Title: Gallus gallus XP_015130883.2, eIF-2-alpha kinase activator GCN1 isoform X1

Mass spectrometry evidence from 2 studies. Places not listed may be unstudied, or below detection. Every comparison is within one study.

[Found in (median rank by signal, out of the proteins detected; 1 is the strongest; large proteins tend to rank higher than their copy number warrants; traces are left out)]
DF-1 cells	#490 of 2800 (1 study)
DF-1 cells (Gallus gallus with Infectious bursal disease virus)	#570 of 2900 (1 study)
egg tooth	#520 of 1400 (1 study)
upper beak epithelium	#650 of 1500 (1 study)